TG 58:3

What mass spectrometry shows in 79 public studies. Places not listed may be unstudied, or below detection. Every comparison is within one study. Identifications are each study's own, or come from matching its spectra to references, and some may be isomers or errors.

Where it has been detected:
• blood plasma (Homo sapiens) [12 studies]
• liver (Mus musculus) [7 studies]
• blood serum (Homo sapiens) [6 studies]
• blood plasma (Mus musculus) [4 studies]
• blood plasma (Rattus norvegicus) [4 studies]
• subcutaneous adipose tissue (Homo sapiens) [3 studies]
• heart (Mus musculus) [3 studies]
• sciatic nerve (Mus musculus) [3 studies]
• visceral adipose tissue (Homo sapiens) [2 studies]
• Huh-7 Lok cells (Homo sapiens) [2 studies]
• liver (Homo sapiens) [2 studies]
• skeletal muscle (Mus musculus) [2 studies]
• liver (Rattus norvegicus) [2 studies]
• eggs (Aedes albopictus) [1 study]
• bulb (Allium sativum) [1 study]
• seed (Arabidopsis thaliana) [1 study]
• follicular fluid (Bos taurus) [1 study]
• duodenum (Canis lupus familiaris) [1 study]
• ileum (Canis lupus familiaris) [1 study]
• MDA-MB-468 cells (Homo sapiens) [1 study]
• adipocytes (Homo sapiens) [1 study]
• Huh7 cells (Homo sapiens) [1 study]
• GSC 8-11 cells (Homo sapiens) [1 study]
• pancreatic cyst fluid (Homo sapiens) [1 study]
• skeletal muscle (Homo sapiens) [1 study]
• muscle (Homo sapiens) [1 study]
• K562 cells (Homo sapiens) [1 study]
• BT-549 cells (Homo sapiens) [1 study]
• prostate (Homo sapiens) [1 study]
• 22Rv1 cells (Homo sapiens) [1 study]
• hepatocytes (Homo sapiens) [1 study]
• HCT116 cells (Homo sapiens) [1 study]
• brain organoids (Homo sapiens) [1 study]
• stool (Homo sapiens) [1 study]
• HEK293T cells (Homo sapiens) [1 study]
• Hep3B cells (Homo sapiens) [1 study]
• A549 cells (Homo sapiens) [1 study]
• juvenile whole animal (Metacarcinus magister) [1 study]
• cecal contents (Mus musculus) [1 study]
• proximal small intestine (Mus musculus) [1 study]
• distal small intestine (Mus musculus) [1 study]
• dorsal root ganglion (Mus musculus) [1 study]
• macrophages (Mus musculus) [1 study]
• epididymal adipose tissue (Mus musculus) [1 study]
• cecum (Mus musculus) [1 study]
• cecum (Mus musculus with Bacteroides thetaiotaomicron) [1 study]
• kidney (Mus musculus) [1 study]
• lung airways (Mus musculus) [1 study]
• blood serum (Mus musculus) [1 study]
• blood serum (Mus musculus with Toxoplasma gondii) [1 study]
• inguinal adipose tissue (Mus musculus) [1 study]
• perigonadal adipose tissue (Mus musculus) [1 study]
• MC38 tumor (Mus musculus) [1 study]
• visceral adipose tissue (Mus musculus) [1 study]
• feces (Mus musculus) [1 study]
• supraspinatus muscle (Rattus norvegicus) [1 study]
• distal colon (Rattus norvegicus) [1 study]
• colon (Rattus norvegicus) [1 study]
• intestinal neoplasm (Rattus norvegicus) [1 study]
• blood serum (Rattus norvegicus) [1 study]
• gastrocnemius muscle (Rattus norvegicus) [1 study]
• heart (Rattus norvegicus) [1 study]
• kidney (Rattus norvegicus) [1 study]
• lung (Rattus norvegicus) [1 study]
• brown adipose tissue (Rattus norvegicus) [1 study]
• fruit (Solanum lycopersicum) [1 study]
• feces (microbial community with Homo sapiens) [1 study]

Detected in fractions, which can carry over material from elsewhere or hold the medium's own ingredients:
• culture medium (Homo sapiens) [1 study]

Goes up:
• diet reversal to 10% fat vs continued high-fat diet, at 24 weeks [blood plasma of male C57BL/6 mice]: 2.3-fold (n=8)
• diet reversal to 10% fat vs continued high-fat diet, both with streptozotocin, at 24 weeks [blood plasma of male C57BL/6 mice]: 2.7-fold (n=9)
• 2 h after GLA-rich meal vs fasting baseline [blood plasma of healthy adults in a meal-challenge crossover study]: 15-fold (n=22)
• 2 h after control fat meal vs fasting baseline [blood plasma of healthy adults in a meal-challenge crossover study]: 6.4-fold (n=20)
• 2 h vs 0 h after a control-fat meal [blood plasma of healthy adult volunteers]: 5.3-fold (n=20)
• 4 h vs 0 h after a control-fat meal [blood plasma of healthy adult volunteers]: 4-fold (n=20)
• 2 h vs 0 h after a gamma-linolenic acid (borage oil) meal [blood plasma of healthy adult volunteers]: 13-fold (n=22)
• 4 h vs 0 h after a gamma-linolenic acid (borage oil) meal [blood plasma of healthy adult volunteers]: 9.8-fold (n=22)
• 2 h after control fat meal vs before the meal [blood plasma of healthy adults]: 4.5-fold (n=20)
• 4 h after control fat meal vs before the meal [blood plasma of healthy adults]: 3.5-fold (n=20)
• 2 h after GLA-rich borage oil meal vs before the meal [blood plasma of healthy adults]: 12-fold (n=22)
• 4 h after GLA-rich borage oil meal vs before the meal [blood plasma of healthy adults]: 8.6-fold (n=22)
• 2 h vs 0 h after control fat meal [blood plasma of healthy adults]: 5.4-fold (n=20)
• 4 h vs 0 h after control fat meal [blood plasma of healthy adults]: 4.1-fold (n=20)
• 2 h vs 0 h after gamma-linolenic acid fat meal [blood plasma of healthy adults]: 15-fold (n=22)
• 4 h vs 0 h after gamma-linolenic acid fat meal [blood plasma of healthy adults]: 10-fold (n=22)
• 2 h vs 0 h after a control fat meal [blood plasma of healthy adults]: 4.4-fold (n=20)
• 4 h vs 0 h after a control fat meal [blood plasma of healthy adults]: 3.9-fold (n=20)
• 2 h vs 0 h after a gamma-linolenic acid-rich fat meal [blood plasma of healthy adults]: 13-fold (n=22)
• 4 h vs 0 h after a gamma-linolenic acid-rich fat meal [blood plasma of healthy adults]: 9-fold (n=22)
• 2 h after GLA fat meal vs baseline [blood plasma of healthy adult volunteers]: 21-fold (n=22)
• 4 h after GLA fat meal vs baseline [blood plasma of healthy adult volunteers]: 15-fold (n=22)
• 2 h after control fat meal vs baseline [blood plasma of healthy adult volunteers]: 7.2-fold (n=20)
• 4 h after control fat meal vs baseline [blood plasma of healthy adult volunteers]: 5.5-fold (n=20)
• 2 h vs 0 h after control fat meal [blood plasma of healthy adult humans]: 8.6-fold (n=20)
• 4 h vs 0 h after control fat meal [blood plasma of healthy adult humans]: 5.8-fold (n=20)
• 2 h vs 0 h after gamma-linolenic acid fat meal [blood plasma of healthy adult humans]: 22-fold (n=22)
• 4 h vs 0 h after gamma-linolenic acid fat meal [blood plasma of healthy adult humans]: 17-fold (n=22)
• 2 h after control fat meal vs before the meal [blood plasma of healthy adults]: 12-fold (n=20)
• 4 h after control fat meal vs before the meal [blood plasma of healthy adults]: 8.4-fold (n=20)
• 2 h after GLA-rich borage oil meal vs before the meal [blood plasma of healthy adults]: 48-fold (n=22)
• 4 h after GLA-rich borage oil meal vs before the meal [blood plasma of healthy adults]: 30-fold (n=22)
• gamma-linolenic acid (borage oil) meal vs control fat meal, both at 2 h [blood plasma of healthy adults]: 2.5-fold (n=20)
• 4 h after control fat meal vs before the meal [blood plasma of healthy adults]: 3.2-fold (n=20)
• 4 h after gamma-linolenic acid (borage oil) meal vs before the meal [blood plasma of healthy adults]: 8.9-fold (n=22)
• after meal vs before meal, control low-fat diet [blood plasma of rats fed a low-fat control diet]: 2.6-fold (n=10)
• after meal vs before meal, high-fat diet [blood plasma of rats fed a high-fat diet]: 1.7-fold (n=10)
• PTEN and TP53 knockout vs wild type, both 1 month old [human iPSC-derived brain organoids]: 2.8-fold (n=5)
• PTEN, TP53, CDKN2A and CDKN2B knockout vs wild type, both 1 month old [human iPSC-derived brain organoids]: 1.7-fold (n=5)
• PTEN and TP53 knockout vs wild type, both 4 months old [human iPSC-derived brain organoids]: 3.3-fold (n=5)
• PTEN, TP53, CDKN2A and CDKN2B knockout vs wild type, both 4 months old [human iPSC-derived brain organoids]: 1.9-fold (n=5)
• high-fat diet vs control diet, at 24 weeks [dorsal root ganglia of male C57BL/6 mice]: 2-fold (n=10)
• outer layer of 3D spheroid vs 2D monolayer [human HCT 116 colon carcinoma cells]: 6.3-fold (n=4)
• oleic acid (24 h) vs basal medium, in wild-type PNPLA3 cells [human Hep3B cells expressing wild-type PNPLA3]: 4.7-fold (n=12)
• oleic acid (24 h) vs basal medium, in PNPLA3(I148M) cells [human Hep3B cells expressing PNPLA3(I148M)]: 6.1-fold (n=12)
• fatty acid-enriched medium vs untreated [cultured primary human hepatocytes]: 5.7-fold (n=4)
• 1000 nM methotrexate (24 h) vs vehicle [human K562 cells]: 3.8-fold (n=10)
• maternal high-fat diet vs maternal control diet, offspring on control diet [liver of adult male C57BL/6 mice]: 5.5-fold (n=5)
• high-fat diet for mother and offspring vs control diet for both [liver of adult male C57BL/6 mice]: 6.7-fold (n=4)
• trans-fatty-acid vs cis-fatty-acid high-fat diet [liver of Ldlr-/- mice]: 1.7-fold (n=10)
• prostate cancer vs adjacent benign tissue [prostate tissue from prostate cancer patients]: 1.9-fold (n=48)
• db/db diabetic vs db/m control [sciatic nerve of mice]: 1.6-fold (n=10)
• 60 days after rotator cuff tear vs before tear [left supraspinatus muscle of rats]: 12-fold (n=5)

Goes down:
• high-fat diet vs control diet, at 16 weeks [blood plasma of male C57BL/6 mice]: 4.9-fold (n=10)
• high-fat diet vs control diet, at 24 weeks [blood plasma of male C57BL/6 mice]: 2.9-fold (n=8)
• myriocin vs no myriocin, both on trans-unsaturated high-fat diet [blood plasma of Ldlr-/- mice fed a high-fat diet enriched in trans unsaturated fatty acids]: 3.1-fold (n=10)
• repeated closed-head impacts vs sham, 4 h after [serum of adult male and female Sprague-Dawley rats]: 2.5-fold (n=11)
• eleostearic acid (25 µM, 8 h) vs vehicle, both with non-targeting siRNA [human BT-549 breast cancer cells]: 1.6-fold (n=3)
• diet reversal to 10% fat vs continued high-fat diet, at 24 weeks [dorsal root ganglia of male C57BL/6 mice]: 2.1-fold (n=10)
• diet reversal to 10% fat vs continued high-fat diet, both with streptozotocin, at 24 weeks [dorsal root ganglia of male C57BL/6 mice]: 1.9-fold (n=10)
• macrophage Hif1a knockout vs wild type, maternal high-fat diet and control diet for offspring [liver of adult male C57BL/6 mice]: 6.1-fold (n=5)
• myriocin vs no myriocin, both on trans-fatty-acid high-fat diet [liver of Ldlr-/- mice]: 1.9-fold (n=10)
• house dust mite sensitization vs saline, filtered air [microdissected lung airways of adult male BALB/c mice]: 1.6-fold (n=8)
• obese vs lean, visceral depot [visceral white adipose tissue pools from humans]: 1.8-fold (n=3)
• high fat diet vs control diet [visceral adipose tissue of C57BL/6 mice bearing MC38 tumors]: 2.6-fold (n=5)